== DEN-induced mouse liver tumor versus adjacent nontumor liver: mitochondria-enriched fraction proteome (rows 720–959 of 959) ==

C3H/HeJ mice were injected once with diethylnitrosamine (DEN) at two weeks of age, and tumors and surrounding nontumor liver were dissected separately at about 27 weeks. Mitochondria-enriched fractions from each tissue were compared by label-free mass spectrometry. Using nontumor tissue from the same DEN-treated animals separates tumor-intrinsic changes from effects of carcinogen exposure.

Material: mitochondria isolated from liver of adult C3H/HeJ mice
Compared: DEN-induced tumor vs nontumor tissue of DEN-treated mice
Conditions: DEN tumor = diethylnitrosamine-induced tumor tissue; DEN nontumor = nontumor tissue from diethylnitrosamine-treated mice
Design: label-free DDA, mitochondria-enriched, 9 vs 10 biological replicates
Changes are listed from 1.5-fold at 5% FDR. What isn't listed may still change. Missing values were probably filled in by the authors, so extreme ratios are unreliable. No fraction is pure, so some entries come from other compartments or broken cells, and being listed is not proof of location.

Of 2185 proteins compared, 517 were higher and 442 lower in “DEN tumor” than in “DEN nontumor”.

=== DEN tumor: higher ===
{"gene": "Rpl18", "description": "Large ribosomal subunit protein eL18", "factor": "1.9×", "replicates agreeing": "9/9"}
{"gene": "Ddost", "description": "Dolichyl-diphosphooligosaccharide--protein glycosyltransferase 48 kDa subunit", "factor": "1.9×", "replicates agreeing": "9/9"}
{"gene": "Got1", "description": "Aspartate aminotransferase, cytoplasmic", "factor": "1.9×", "replicates agreeing": "9/9"}
{"gene": "Alg5", "description": "Dolichyl-phosphate beta-glucosyltransferase", "factor": "1.9×", "replicates agreeing": "9/9"}
{"gene": "H1-3", "description": "Histone H1.3", "factor": "1.9×", "replicates agreeing": "8/9"}
{"gene": "Anxa5", "description": "Annexin A5", "factor": "1.9×", "replicates agreeing": "8/9"}
{"gene": "Masp2", "description": "Mannan-binding lectin serine protease 2", "factor": "1.9×", "replicates agreeing": "9/9"}
{"gene": "Pa2g4", "description": "Proliferation-associated protein 2G4", "factor": "1.9×", "replicates agreeing": "9/9"}
{"gene": "Sdf2", "description": "Stromal cell-derived factor 2", "factor": "1.9×", "replicates agreeing": "9/9"}
{"gene": "Cst3", "description": "Cystatin-C", "factor": "1.9×", "replicates agreeing": "9/9"}
{"gene": "Cnpy3", "description": "Protein canopy homolog 3", "factor": "1.9×", "replicates agreeing": "9/9"}
{"gene": "Atp13a1", "description": "Endoplasmic reticulum transmembrane helix translocase", "factor": "1.9×", "replicates agreeing": "9/9"}
{"gene": "Sumf2", "description": "Inactive C-alpha-formylglycine-generating enzyme 2", "factor": "1.9×", "replicates agreeing": "9/9"}
{"gene": "Sts", "description": "Steryl-sulfatase", "factor": "1.9×", "replicates agreeing": "9/9"}
{"gene": "Erp44", "description": "Endoplasmic reticulum resident protein 44", "factor": "1.9×", "replicates agreeing": "9/9"}
{"gene": "Arsb", "description": "Arylsulfatase B", "factor": "1.9×", "replicates agreeing": "9/9"}
{"gene": "Ghdc", "description": "GH3 domain-containing protein", "factor": "1.9×", "replicates agreeing": "9/9"}
{"gene": "Abhd10", "description": "Palmitoyl-protein thioesterase ABHD10, mitochondrial", "factor": "1.9×", "replicates agreeing": "9/9"}
{"gene": "Npc2", "description": "NPC intracellular cholesterol transporter 2", "factor": "1.8×", "replicates agreeing": "9/9"}
{"gene": "Sumf1", "description": "Formylglycine-generating enzyme", "factor": "1.8×", "replicates agreeing": "9/9"}
{"gene": "Mttp", "description": "Microsomal triglyceride transfer protein large subunit", "factor": "1.8×", "replicates agreeing": "9/9"}
{"gene": "Ssr4", "description": "Translocon-associated protein subunit delta", "factor": "1.8×", "replicates agreeing": "9/9"}
{"gene": "Clptm1", "description": "Putative lipid scramblase CLPTM1", "factor": "1.8×", "replicates agreeing": "9/9"}
{"gene": "Tubb5", "description": "Tubulin beta-5 chain", "factor": "1.8×", "replicates agreeing": "9/9"}
{"gene": "Zmpste24", "description": "CAAX prenyl protease 1 homolog", "factor": "1.8×", "replicates agreeing": "9/9"}
{"gene": "Erlec1", "description": "Endoplasmic reticulum lectin 1", "factor": "1.8×", "replicates agreeing": "9/9"}
{"gene": "Ilvbl", "description": "2-hydroxyacyl-CoA lyase 2", "factor": "1.8×", "replicates agreeing": "9/9"}
{"gene": "Erlin1", "description": "Erlin-1", "factor": "1.8×", "replicates agreeing": "9/9"}
{"gene": "Atp2a2", "description": "Sarcoplasmic/endoplasmic reticulum calcium ATPase 2", "factor": "1.8×", "replicates agreeing": "9/9"}
{"gene": "Serpina10", "description": "Protein Z-dependent protease inhibitor", "factor": "1.8×", "replicates agreeing": "9/9"}
{"gene": "Itih1", "description": "Inter-alpha-trypsin inhibitor heavy chain H1", "factor": "1.8×", "replicates agreeing": "9/9"}
{"gene": "Tmlhe", "description": "Trimethyllysine dioxygenase, mitochondrial", "factor": "1.8×", "replicates agreeing": "9/9"}
{"gene": "Ybx1", "description": "Y-box-binding protein 1", "factor": "1.8×", "replicates agreeing": "9/9"}
{"gene": "Lman2", "description": "Vesicular integral-membrane protein VIP36", "factor": "1.8×", "replicates agreeing": "9/9"}
{"gene": "Sqor", "description": "Sulfide:quinone oxidoreductase, mitochondrial", "factor": "1.8×", "replicates agreeing": "9/9"}
{"gene": "Eif3d", "description": "Eukaryotic translation initiation factor 3 subunit D", "factor": "1.8×", "replicates agreeing": "8/9"}
{"gene": "Spcs2", "description": "Signal peptidase complex subunit 2", "factor": "1.8×", "replicates agreeing": "9/9"}
{"gene": "Calr", "description": "Calreticulin", "factor": "1.8×", "replicates agreeing": "9/9"}
{"gene": "Rpl35a", "description": "Large ribosomal subunit protein eL33", "factor": "1.8×", "replicates agreeing": "9/9"}
{"gene": "Polrmt", "description": "DNA-directed RNA polymerase, mitochondrial", "factor": "1.8×", "replicates agreeing": "9/9"}
{"gene": "Srprb", "description": "Signal recognition particle receptor subunit beta", "factor": "1.8×", "replicates agreeing": "9/9"}
{"gene": "Rab2a", "description": "Ras-related protein Rab-2A", "factor": "1.8×", "replicates agreeing": "9/9"}
{"gene": "Sacm1l", "description": "Phosphatidylinositol-3-phosphatase SAC1", "factor": "1.8×", "replicates agreeing": "9/9"}
{"gene": "Hsd17b6", "description": "17-beta-hydroxysteroid dehydrogenase type 6", "factor": "1.8×", "replicates agreeing": "8/9"}
{"gene": "Nucb1", "description": "Nucleobindin-1", "factor": "1.8×", "replicates agreeing": "9/9"}
{"gene": "Crat", "description": "Carnitine O-acetyltransferase", "factor": "1.8×", "replicates agreeing": "9/9"}
{"gene": "Tmed5", "description": "Transmembrane emp24 domain-containing protein 5", "factor": "1.8×", "replicates agreeing": "9/9"}
{"gene": "Epb41l2", "description": "Band 4.1-like protein 2", "factor": "1.8×", "replicates agreeing": "8/9"}
{"gene": "Rab1A", "description": "Ras-related protein Rab-1A", "factor": "1.8×", "replicates agreeing": "7/9"}
{"gene": "Rps18", "description": "Small ribosomal subunit protein uS13", "factor": "1.8×", "replicates agreeing": "9/9"}
{"gene": "Rpn2", "description": "Dolichyl-diphosphooligosaccharide--protein glycosyltransferase subunit 2", "factor": "1.8×", "replicates agreeing": "9/9"}
{"gene": "Hgsnat", "description": "Heparan-alpha-glucosaminide N-acetyltransferase", "factor": "1.8×", "replicates agreeing": "8/9"}
{"gene": "Cisd2", "description": "CDGSH iron-sulfur domain-containing protein 2", "factor": "1.8×", "replicates agreeing": "9/9"}
{"gene": "Rpl23", "description": "Large ribosomal subunit protein uL14", "factor": "1.8×", "replicates agreeing": "9/9"}
{"gene": "Tmem135", "description": "Transmembrane protein 135", "factor": "1.8×", "replicates agreeing": "9/9"}
{"gene": "Ak4", "description": "Adenylate kinase 4, mitochondrial", "factor": "1.7×", "replicates agreeing": "9/9"}
{"gene": "Cpn2", "description": "Carboxypeptidase N subunit 2", "factor": "1.7×", "replicates agreeing": "9/9"}
{"gene": "Fndc3a", "description": "Fibronectin type-III domain-containing protein 3A", "factor": "1.7×", "replicates agreeing": "9/9"}
{"gene": "Ica", "description": "Inhibitor of carbonic anhydrase", "factor": "1.7×", "replicates agreeing": "9/9"}
{"gene": "Rplp0", "description": "Large ribosomal subunit protein uL10", "factor": "1.7×", "replicates agreeing": "9/9"}
{"gene": "Rplp2", "description": "Large ribosomal subunit protein P2", "factor": "1.7×", "replicates agreeing": "9/9"}
{"gene": "Purb", "description": "Transcriptional regulator protein Pur-beta", "factor": "1.7×", "replicates agreeing": "8/9"}
{"gene": "Mia2", "description": "Melanoma inhibitory activity protein 2", "factor": "1.7×", "replicates agreeing": "9/9"}
{"gene": "Atp6v0a1", "description": "V-type proton ATPase 116 kDa subunit a 1", "factor": "1.7×", "replicates agreeing": "8/9"}
{"gene": "Magt1", "description": "Dolichyl-diphosphooligosaccharide--protein glycosyltransferase subunit MAGT1", "factor": "1.7×", "replicates agreeing": "9/9"}
{"gene": "Aadac", "description": "Arylacetamide deacetylase", "factor": "1.7×", "replicates agreeing": "9/9"}
{"gene": "Gjb1", "description": "Gap junction beta-1 protein", "factor": "1.7×", "replicates agreeing": "9/9"}
{"gene": "Ncl", "description": "Nucleolin", "factor": "1.7×", "replicates agreeing": "9/9"}
{"gene": "Ociad1", "description": "OCIA domain-containing protein 1", "factor": "1.7×", "replicates agreeing": "8/9"}
{"gene": "Fau", "description": "Ubiquitin-like FUBI-ribosomal protein eS30 fusion protein", "factor": "1.7×", "replicates agreeing": "9/9"}
{"gene": "Cxadr", "description": "Coxsackievirus and adenovirus receptor homolog", "factor": "1.7×", "replicates agreeing": "8/9"}
{"gene": "Rpl13", "description": "Large ribosomal subunit protein eL13", "factor": "1.7×", "replicates agreeing": "9/9"}
{"gene": "Ndufs3", "description": "NADH dehydrogenase [ubiquinone] iron-sulfur protein 3, mitochondrial", "factor": "1.7×", "replicates agreeing": "9/9"}
{"gene": "Drg1", "description": "Developmentally-regulated GTP-binding protein 1", "factor": "1.7×", "replicates agreeing": "9/9"}
{"gene": "Rps17", "description": "Small ribosomal subunit protein eS17", "factor": "1.7×", "replicates agreeing": "9/9"}
{"gene": "Srsf3", "description": "Serine/arginine-rich splicing factor 3", "factor": "1.7×", "replicates agreeing": "9/9"}
{"gene": "Rps6", "description": "Small ribosomal subunit protein eS6", "factor": "1.7×", "replicates agreeing": "9/9"}
{"gene": "Hpx", "description": "Hemopexin", "factor": "1.7×", "replicates agreeing": "9/9"}
{"gene": "Hexa", "description": "Beta-hexosaminidase subunit alpha", "factor": "1.7×", "replicates agreeing": "7/9"}
{"gene": "Slc30a9", "description": "Proton-coupled zinc antiporter SLC30A9, mitochondrial", "factor": "1.7×", "replicates agreeing": "7/9"}
{"gene": "Enpp3", "description": "Ectonucleotide pyrophosphatase/phosphodiesterase family member 3", "factor": "1.7×", "replicates agreeing": "7/9"}
{"gene": "Rps27", "description": "Small ribosomal subunit protein eS27", "factor": "1.7×", "replicates agreeing": "9/9"}
{"gene": "Rps8", "description": "Small ribosomal subunit protein eS8", "factor": "1.7×", "replicates agreeing": "9/9"}
{"gene": "Rpl10a", "description": "Large ribosomal subunit protein uL1", "factor": "1.7×", "replicates agreeing": "9/9"}
{"gene": "Sec62", "description": "Translocation protein SEC62", "factor": "1.7×", "replicates agreeing": "9/9"}
{"gene": "Rpl27a", "description": "Large ribosomal subunit protein uL15", "factor": "1.7×", "replicates agreeing": "9/9"}
{"gene": "Atl3", "description": "Atlastin-3", "factor": "1.7×", "replicates agreeing": "9/9"}
{"gene": "Rpl12", "description": "Large ribosomal subunit protein uL11", "factor": "1.7×", "replicates agreeing": "8/9"}
{"gene": "Rab6a", "description": "Ras-related protein Rab-6A", "factor": "1.7×", "replicates agreeing": "8/9"}
{"gene": "Prdx3", "description": "Thioredoxin-dependent peroxide reductase, mitochondrial", "factor": "1.7×", "replicates agreeing": "8/9"}
{"gene": "Ccdc47", "description": "PAT complex subunit CCDC47", "factor": "1.7×", "replicates agreeing": "9/9"}
{"gene": "Coq8b", "description": "Atypical kinase COQ8B, mitochondrial", "factor": "1.7×", "replicates agreeing": "8/9"}
{"gene": "Pros1", "description": "Vitamin K-dependent protein S", "factor": "1.7×", "replicates agreeing": "9/9"}
{"gene": "Rdh16", "description": "Retinol dehydrogenase 16", "factor": "1.7×", "replicates agreeing": "8/9"}
{"gene": "Sntb2", "description": "Beta-2-syntrophin", "factor": "1.7×", "replicates agreeing": "9/9"}
{"gene": "Comtd1", "description": "Catechol O-methyltransferase domain-containing protein 1", "factor": "1.7×", "replicates agreeing": "8/9"}
{"gene": "Rps24", "description": "Small ribosomal subunit protein eS24", "factor": "1.7×", "replicates agreeing": "9/9"}
{"gene": "A1cf", "description": "APOBEC1 complementation factor", "factor": "1.7×", "replicates agreeing": "7/9"}
{"gene": "Itih3", "description": "Inter-alpha-trypsin inhibitor heavy chain H3", "factor": "1.7×", "replicates agreeing": "8/9"}
{"gene": "Ganab", "description": "Neutral alpha-glucosidase AB", "factor": "1.7×", "replicates agreeing": "8/9"}
{"gene": "Proz", "description": "Vitamin K-dependent protein Z", "factor": "1.7×", "replicates agreeing": "8/9"}
{"gene": "Rab18", "description": "Ras-related protein Rab-18", "factor": "1.6×", "replicates agreeing": "9/9"}
{"gene": "Pgrmc2", "description": "Membrane-associated progesterone receptor component 2", "factor": "1.6×", "replicates agreeing": "9/9"}
{"gene": "Mia3", "description": "Transport and Golgi organization protein 1 homolog", "factor": "1.6×", "replicates agreeing": "9/9"}
{"gene": "Acnat1", "description": "Acyl-coenzyme A amino acid N-acyltransferase 1", "factor": "1.6×", "replicates agreeing": "9/9"}
{"gene": "Apmap", "description": "Adipocyte plasma membrane-associated protein", "factor": "1.6×", "replicates agreeing": "9/9"}
{"gene": "C8a", "description": "Complement component C8 alpha chain", "factor": "1.6×", "replicates agreeing": "9/9"}
{"gene": "Nptn", "description": "Neuroplastin", "factor": "1.6×", "replicates agreeing": "9/9"}
{"gene": "Tor1aip1", "description": "Torsin-1A-interacting protein 1", "factor": "1.6×", "replicates agreeing": "9/9"}
{"gene": "Rps11", "description": "Small ribosomal subunit protein uS17", "factor": "1.6×", "replicates agreeing": "9/9"}
{"gene": "Acly", "description": "ATP-citrate synthase", "factor": "1.6×", "replicates agreeing": "7/9"}
{"gene": "C8g", "description": "Complement component C8 gamma chain", "factor": "1.6×", "replicates agreeing": "9/9"}
{"gene": "Sec63", "description": "Translocation protein SEC63 homolog", "factor": "1.6×", "replicates agreeing": "9/9"}
{"gene": "Tapbp", "description": "Tapasin", "factor": "1.6×", "replicates agreeing": "9/9"}
{"gene": "Igfbp4", "description": "Insulin-like growth factor-binding protein 4", "factor": "1.6×", "replicates agreeing": "9/9"}
{"gene": "Plg", "description": "Plasminogen", "factor": "1.6×", "replicates agreeing": "9/9"}
{"gene": "Proc", "description": "Vitamin K-dependent protein C", "factor": "1.6×", "replicates agreeing": "9/9"}
{"gene": "F7", "description": "Coagulation factor VII", "factor": "1.6×", "replicates agreeing": "9/9"}
{"gene": "Naca", "description": "Nascent polypeptide-associated complex subunit alpha, muscle-specific form", "factor": "1.6×", "replicates agreeing": "9/9"}
{"gene": "Tm9sf3", "description": "Transmembrane 9 superfamily member 3", "factor": "1.6×", "replicates agreeing": "9/9"}
{"gene": "Gpi", "description": "Glucose-6-phosphate isomerase", "factor": "1.6×", "replicates agreeing": "8/9"}
{"gene": "Rpl6", "description": "Large ribosomal subunit protein eL6", "factor": "1.6×", "replicates agreeing": "9/9"}
{"gene": "Rps2", "description": "Small ribosomal subunit protein uS5", "factor": "1.6×", "replicates agreeing": "9/9"}
{"gene": "Hao1", "description": "2-Hydroxyacid oxidase 1", "factor": "1.6×", "replicates agreeing": "9/9"}
{"gene": "Rps9", "description": "Small ribosomal subunit protein uS4", "factor": "1.6×", "replicates agreeing": "9/9"}
{"gene": "Acaca", "description": "Acetyl-CoA carboxylase 1", "factor": "1.6×", "replicates agreeing": "8/9"}
{"gene": "Cpt1a", "description": "Carnitine O-palmitoyltransferase 1, liver isoform", "factor": "1.6×", "replicates agreeing": "9/9"}
{"gene": "Apoc3", "description": "Apolipoprotein C-III", "factor": "1.6×", "replicates agreeing": "9/9"}
{"gene": "Rpsa", "description": "Small ribosomal subunit protein uS2", "factor": "1.6×", "replicates agreeing": "9/9"}
{"gene": "Alcam", "description": "CD166 antigen", "factor": "1.6×", "replicates agreeing": "8/9"}
{"gene": "Ssr1", "description": "Translocon-associated protein subunit alpha", "factor": "1.6×", "replicates agreeing": "9/9"}
{"gene": "Rpl30", "description": "Large ribosomal subunit protein eL30", "factor": "1.6×", "replicates agreeing": "9/9"}
{"gene": "Dnajb12", "description": "DnaJ homolog subfamily B member 12", "factor": "1.6×", "replicates agreeing": "9/9"}
{"gene": "Selenof", "description": "Selenoprotein F", "factor": "1.6×", "replicates agreeing": "9/9"}
{"gene": "Erap1", "description": "Endoplasmic reticulum aminopeptidase 1", "factor": "1.6×", "replicates agreeing": "8/9"}
{"gene": "Rplp1", "description": "Large ribosomal subunit protein P1", "factor": "1.6×", "replicates agreeing": "8/9"}
{"gene": "Rab14", "description": "Ras-related protein Rab-14", "factor": "1.6×", "replicates agreeing": "9/9"}
{"gene": "Rpl7", "description": "Large ribosomal subunit protein uL30", "factor": "1.6×", "replicates agreeing": "9/9"}
{"gene": "Rpl17", "description": "Large ribosomal subunit protein uL22", "factor": "1.6×", "replicates agreeing": "9/9"}
{"gene": "Emc7", "description": "Endoplasmic reticulum membrane protein complex subunit 7", "factor": "1.6×", "replicates agreeing": "9/9"}
{"gene": "Rps3", "description": "Small ribosomal subunit protein uS3", "factor": "1.5×", "replicates agreeing": "9/9"}
{"gene": "Pgap1", "description": "GPI inositol-deacylase", "factor": "1.5×", "replicates agreeing": "9/9"}
{"gene": "Ppif", "description": "Peptidyl-prolyl cis-trans isomerase F, mitochondrial", "factor": "1.5×", "replicates agreeing": "9/9"}
{"gene": "Tmem205", "description": "Transmembrane protein 205", "factor": "1.5×", "replicates agreeing": "9/9"}
{"gene": "Rpl23a", "description": "Large ribosomal subunit protein uL23", "factor": "1.5×", "replicates agreeing": "9/9"}
{"gene": "Rps19", "description": "Small ribosomal subunit protein eS19", "factor": "1.5×", "replicates agreeing": "9/9"}
{"gene": "Mmab", "description": "Corrinoid adenosyltransferase MMAB", "factor": "1.5×", "replicates agreeing": "9/9"}
{"gene": "Nagpa", "description": "N-acetylglucosamine-1-phosphodiester alpha-N-acetylglucosaminidase", "factor": "1.5×", "replicates agreeing": "9/9"}
{"gene": "Stau1", "description": "Double-stranded RNA-binding protein Staufen homolog 1", "factor": "1.5×", "replicates agreeing": "7/9"}
{"gene": "Rpl10", "description": "Large ribosomal subunit protein uL16", "factor": "1.5×", "replicates agreeing": "9/9"}
{"gene": "Hacd3", "description": "Very-long-chain (3R)-3-hydroxyacyl-CoA dehydratase 3", "factor": "1.5×", "replicates agreeing": "8/9"}
{"gene": "Rps15a", "description": "Small ribosomal subunit protein uS8", "factor": "1.5×", "replicates agreeing": "9/9"}
{"gene": "Apoe", "description": "Apolipoprotein E", "factor": "1.5×", "replicates agreeing": "9/9"}
{"gene": "Rpl4", "description": "Large ribosomal subunit protein uL4", "factor": "1.5×", "replicates agreeing": "8/9"}
{"gene": "Rpl14", "description": "Large ribosomal subunit protein eL14", "factor": "1.5×", "replicates agreeing": "8/9"}
{"gene": "Rpl21", "description": "Large ribosomal subunit protein eL21", "factor": "1.5×", "replicates agreeing": "7/9"}
{"gene": "Mogs", "description": "Mannosyl-oligosaccharide glucosidase", "factor": "1.5×", "replicates agreeing": "8/9"}

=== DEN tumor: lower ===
{"gene": "Mccc1", "description": "Methylcrotonoyl-CoA carboxylase subunit alpha, mitochondrial", "factor": "1.7×", "replicates agreeing": "9/9"}
{"gene": "Rars2", "description": "Probable arginine--tRNA ligase, mitochondrial", "factor": "1.7×", "replicates agreeing": "9/9"}
{"gene": "Ndufa5", "description": "NADH dehydrogenase [ubiquinone] 1 alpha subcomplex subunit 5", "factor": "1.7×", "replicates agreeing": "9/9"}
{"gene": "Uqcrc1", "description": "Cytochrome b-c1 complex subunit 1, mitochondrial", "factor": "1.7×", "replicates agreeing": "9/9"}
{"gene": "Mrpl18", "description": "Large ribosomal subunit protein uL18m", "factor": "1.7×", "replicates agreeing": "9/9"}
{"gene": "Ugt2b17", "description": "UDP-glucuronosyltransferase 2B17", "factor": "1.7×", "replicates agreeing": "9/9"}
{"gene": "Lactb", "description": "Serine beta-lactamase-like protein LACTB, mitochondrial", "factor": "1.7×", "replicates agreeing": "9/9"}
{"gene": "Gba", "description": "Lysosomal acid glucosylceramidase", "factor": "1.7×", "replicates agreeing": "8/9"}
{"gene": "Nipsnap1", "description": "Protein NipSnap homolog 1", "factor": "1.7×", "replicates agreeing": "9/9"}
{"gene": "Atp5f1c", "description": "ATP synthase F(1) complex subunit gamma, mitochondrial", "factor": "1.6×", "replicates agreeing": "9/9"}
{"gene": "Myo1b", "description": "Unconventional myosin-Ib", "factor": "1.6×", "replicates agreeing": "9/9"}
{"gene": "Abcd1", "description": "ATP-binding cassette sub-family D member 1", "factor": "1.6×", "replicates agreeing": "9/9"}
{"gene": "Slc25a45", "description": "Solute carrier family 25 member 45", "factor": "1.6×", "replicates agreeing": "8/9"}
{"gene": "Tdrkh", "description": "Tudor and KH domain-containing protein", "factor": "1.6×", "replicates agreeing": "9/9"}
{"gene": "Slc25a10", "description": "Mitochondrial dicarboxylate carrier", "factor": "1.6×", "replicates agreeing": "9/9"}
{"gene": "Bphl", "description": "Serine hydrolase BPHL", "factor": "1.6×", "replicates agreeing": "9/9"}
{"gene": "Agxt", "description": "Alanine--glyoxylate aminotransferase", "factor": "1.6×", "replicates agreeing": "8/9"}
{"gene": "Lyplal1", "description": "Lysophospholipase-like protein 1", "factor": "1.6×", "replicates agreeing": "8/9"}
{"gene": "Mccc2", "description": "Methylcrotonoyl-CoA carboxylase beta chain, mitochondrial", "factor": "1.6×", "replicates agreeing": "9/9"}
{"gene": "Fh", "description": "Fumarate hydratase, mitochondrial", "factor": "1.6×", "replicates agreeing": "8/9"}
{"gene": "Sntb1", "description": "Beta-1-syntrophin", "factor": "1.6×", "replicates agreeing": "8/9"}
{"gene": "Mthfd1", "description": "C-1-tetrahydrofolate synthase, cytoplasmic", "factor": "1.6×", "replicates agreeing": "9/9"}
{"gene": "Cox7a2", "description": "Cytochrome c oxidase subunit 7A2, mitochondrial", "factor": "1.6×", "replicates agreeing": "9/9"}
{"gene": "Gstk1", "description": "Glutathione S-transferase kappa 1", "factor": "1.6×", "replicates agreeing": "8/9"}
{"gene": "Cyb5a", "description": "Cytochrome b5", "factor": "1.6×", "replicates agreeing": "9/9"}
{"gene": "Rac1", "description": "Ras-related C3 botulinum toxin substrate 1", "factor": "1.6×", "replicates agreeing": "9/9"}
{"gene": "Cox5a", "description": "Cytochrome c oxidase subunit 5A, mitochondrial", "factor": "1.6×", "replicates agreeing": "9/9"}
{"gene": "Tst", "description": "Thiosulfate sulfurtransferase", "factor": "1.6×", "replicates agreeing": "9/9"}
{"gene": "Fahd2", "description": "Fumarylacetoacetate hydrolase domain-containing protein 2A", "factor": "1.6×", "replicates agreeing": "9/9"}
{"gene": "Uqcrfs1", "description": "Cytochrome b-c1 complex subunit Rieske, mitochondrial", "factor": "1.6×", "replicates agreeing": "8/9"}
{"gene": "Ap2a2", "description": "AP-2 complex subunit alpha-2", "factor": "1.6×", "replicates agreeing": "8/9"}
{"gene": "Fahd1", "description": "Oxaloacetate tautomerase FAHD1, mitochondrial", "factor": "1.6×", "replicates agreeing": "8/9"}
{"gene": "Hebp1", "description": "Heme-binding protein 1", "factor": "1.6×", "replicates agreeing": "9/9"}
{"gene": "Mrc1", "description": "Macrophage mannose receptor 1", "factor": "1.6×", "replicates agreeing": "9/9"}
{"gene": "Atp5mf", "description": "ATP synthase F(0) complex subunit f, mitochondrial", "factor": "1.6×", "replicates agreeing": "9/9"}
{"gene": "Jup", "description": "Junction plakoglobin", "factor": "1.6×", "replicates agreeing": "9/9"}
{"gene": "Capzb", "description": "F-actin-capping protein subunit beta", "factor": "1.6×", "replicates agreeing": "9/9"}
{"gene": "Mtatp8", "description": "ATP synthase F(0) complex subunit 8", "factor": "1.6×", "replicates agreeing": "9/9"}
{"gene": "Uroc1", "description": "Urocanate hydratase", "factor": "1.6×", "replicates agreeing": "8/9"}
{"gene": "Ptges2", "description": "Prostaglandin E synthase 2", "factor": "1.6×", "replicates agreeing": "8/9"}
{"gene": "Ugt3a2", "description": "UDP-glucuronosyltransferase 3A2", "factor": "1.6×", "replicates agreeing": "9/9"}
{"gene": "Flot1", "description": "Flotillin-1", "factor": "1.6×", "replicates agreeing": "9/9"}
{"gene": "Arg1", "description": "Arginase-1", "factor": "1.6×", "replicates agreeing": "9/9"}
{"gene": "Kmo", "description": "Kynurenine 3-monooxygenase", "factor": "1.6×", "replicates agreeing": "9/9"}
{"gene": "Gls2", "description": "Glutaminase liver isoform, mitochondrial", "factor": "1.6×", "replicates agreeing": "9/9"}
{"gene": "Timm9", "description": "Mitochondrial import inner membrane translocase subunit Tim9", "factor": "1.6×", "replicates agreeing": "9/9"}
{"gene": "Ndufa12", "description": "NADH dehydrogenase [ubiquinone] 1 alpha subcomplex subunit 12", "factor": "1.6×", "replicates agreeing": "8/9"}
{"gene": "Ces2a", "description": "Pyrethroid hydrolase Ces2a", "factor": "1.6×", "replicates agreeing": "9/9"}
{"gene": "Prdx2", "description": "Peroxiredoxin-2", "factor": "1.6×", "replicates agreeing": "9/9"}
{"gene": "Myo18a", "description": "Unconventional myosin-XVIIIa", "factor": "1.6×", "replicates agreeing": "9/9"}
{"gene": "Spr", "description": "Sepiapterin reductase", "factor": "1.6×", "replicates agreeing": "8/9"}
{"gene": "Prodh2", "description": "Hydroxyproline dehydrogenase", "factor": "1.6×", "replicates agreeing": "9/9"}
{"gene": "Pls3", "description": "Plastin-3", "factor": "1.6×", "replicates agreeing": "7/9"}
{"gene": "Acsm3", "description": "Acyl-coenzyme A synthetase ACSM3, mitochondrial", "factor": "1.6×", "replicates agreeing": "8/9"}
{"gene": "Dnaja3", "description": "DnaJ homolog subfamily A member 3, mitochondrial", "factor": "1.6×", "replicates agreeing": "9/9"}
{"gene": "Slc3a2", "description": "Amino acid transporter heavy chain SLC3A2", "factor": "1.6×", "replicates agreeing": "8/9"}
{"gene": "Taok3", "description": "Serine/threonine-protein kinase TAO3", "factor": "1.6×", "replicates agreeing": "9/9"}
{"gene": "Cox6a1", "description": "Cytochrome c oxidase subunit 6A1, mitochondrial", "factor": "1.6×", "replicates agreeing": "9/9"}
{"gene": "Bckdha", "description": "2-oxoisovalerate dehydrogenase subunit alpha, mitochondrial", "factor": "1.6×", "replicates agreeing": "9/9"}
{"gene": "Slc6a13", "description": "Sodium- and chloride-dependent GABA transporter 2", "factor": "1.6×", "replicates agreeing": "8/9"}
{"gene": "Cd47", "description": "Leukocyte surface antigen CD47", "factor": "1.6×", "replicates agreeing": "9/9"}
{"gene": "Actb", "description": "Actin, cytoplasmic 1", "factor": "1.6×", "replicates agreeing": "8/9"}
{"gene": "Atp5f1a", "description": "ATP synthase F(1) complex subunit alpha, mitochondrial", "factor": "1.6×", "replicates agreeing": "9/9"}
{"gene": "Cox6b1", "description": "Cytochrome c oxidase subunit 6B1", "factor": "1.6×", "replicates agreeing": "9/9"}
{"gene": "H2-K1", "description": "H-2 class I histocompatibility antigen, K-K alpha chain", "factor": "1.6×", "replicates agreeing": "7/9"}
{"gene": "Mcee", "description": "Methylmalonyl-CoA epimerase, mitochondrial", "factor": "1.5×", "replicates agreeing": "8/9"}
{"gene": "Gstm1", "description": "Glutathione S-transferase Mu 1", "factor": "1.5×", "replicates agreeing": "9/9"}
{"gene": "Fech", "description": "Ferrochelatase, mitochondrial", "factor": "1.5×", "replicates agreeing": "9/9"}
{"gene": "Ddt", "description": "D-dopachrome decarboxylase", "factor": "1.5×", "replicates agreeing": "9/9"}
{"gene": "Aco1", "description": "Cytoplasmic aconitate hydratase", "factor": "1.5×", "replicates agreeing": "8/9"}
{"gene": "Auh", "description": "Methylglutaconyl-CoA hydratase, mitochondrial", "factor": "1.5×", "replicates agreeing": "9/9"}
{"gene": "Eci1", "description": "Enoyl-CoA delta isomerase 1, mitochondrial", "factor": "1.5×", "replicates agreeing": "9/9"}
{"gene": "Mocs1", "description": "Molybdenum cofactor biosynthesis protein 1", "factor": "1.5×", "replicates agreeing": "9/9"}
{"gene": "Isoc2a", "description": "Isochorismatase domain-containing protein 2A", "factor": "1.5×", "replicates agreeing": "8/9"}
{"gene": "Msra", "description": "Mitochondrial peptide methionine sulfoxide reductase", "factor": "1.5×", "replicates agreeing": "9/9"}
{"gene": "Cyc1", "description": "Cytochrome c1, heme protein, mitochondrial", "factor": "1.5×", "replicates agreeing": "9/9"}
{"gene": "Opa1", "description": "Dynamin-like GTPase OPA1, mitochondrial", "factor": "1.5×", "replicates agreeing": "8/9"}
{"gene": "Chchd1", "description": "Small ribosomal subunit protein mS37", "factor": "1.5×", "replicates agreeing": "9/9"}
{"gene": "Cfl1", "description": "Cofilin-1", "factor": "1.5×", "replicates agreeing": "7/9"}
{"gene": "Ndufa6", "description": "NADH dehydrogenase [ubiquinone] 1 alpha subcomplex subunit 6", "factor": "1.5×", "replicates agreeing": "9/9"}
{"gene": "Ugt2a3", "description": "UDP-glucuronosyltransferase 2A3", "factor": "1.5×", "replicates agreeing": "9/9"}
{"gene": "Atp5po", "description": "ATP synthase peripheral stalk subunit OSCP, mitochondrial", "factor": "1.5×", "replicates agreeing": "9/9"}
{"gene": "Nit2", "description": "Omega-amidase NIT2", "factor": "1.5×", "replicates agreeing": "8/9"}